**Homo sapiens IHH, Indian hedgehog protein**

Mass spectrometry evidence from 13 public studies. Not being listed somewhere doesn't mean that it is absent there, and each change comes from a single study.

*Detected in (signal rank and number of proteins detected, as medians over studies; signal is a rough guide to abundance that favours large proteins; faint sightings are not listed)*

* blood plasma — rank 440 of 920 (2 studies, 310 to 560)
* decidua — rank 1000 of 1900 (1 study)
* colon goblet cells — rank 2900 of 6800 (1 study)
* sperm — rank 3000 of 6800 (2 studies, 2500 to 3600)
* hepatic progenitor cells — rank 2100 of 3400 (1 study)
* intestinal organoid monolayers (Homo sapiens with microbial community) — rank 2900 of 6300 (1 study)
* colon organoids — rank 4500 of 7500 (1 study)
* transplanted colon organoids — rank 4400 of 6700 (1 study)
* hESC-derived organoids — rank 4800 of 7200 (1 study)
* VCaP cells — rank 4800 of 7100 (1 study)

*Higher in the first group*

* differentiated cells vs stem cells — differentiated epithelial cells of human colon organoids grown in vitro vs stem cells of human colon organoids grown in vitro — 1.6-fold (n=3)
* induced hepatocytes vs iPSCs, both control — induced hepatocytes differentiated from human iPSCs in culture vs human induced pluripotent stem cells — quantified only in iHep control (n=5)
* day 9 of differentiation vs day 0 iPSCs — human Ff-I01 iPSCs differentiated into hepatocyte-like cells in 2D culture — 11-fold (n=3)
* day 11 of differentiation vs day 0 iPSCs — human Ff-I01 iPSCs differentiated into hepatocyte-like cells in 2D culture — 26-fold (n=3)
* day 13 of differentiation vs day 0 iPSCs — human Ff-I01 iPSCs differentiated into hepatocyte-like cells in 2D culture — 18-fold (n=3)
* day 17 of differentiation vs day 0 iPSCs — human Ff-I01 iPSCs differentiated into hepatocyte-like cells in 2D culture — 6.7-fold (n=2)
* day 21 of differentiation vs day 0 iPSCs — human Ff-I01 iPSCs differentiated into hepatocyte-like cells in 2D culture — 3.4-fold (n=3)

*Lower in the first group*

* COVID-19 patients vs healthy controls — high-abundance-protein-depleted serum from adult humans — 1.4-fold (n=7)
* HNF4A DNA-binding domain deletion vs wild type, at day 9 — hepatic progenitor cells (day 9 of differentiation) derived from human embryonic stem cells — 3.8-fold (n=4)
* 1 nM R1881 for 28 h vs DMSO — human VCaP prostate cancer cells after 2 days in hormone-deprived medium — 1.6-fold (n=3)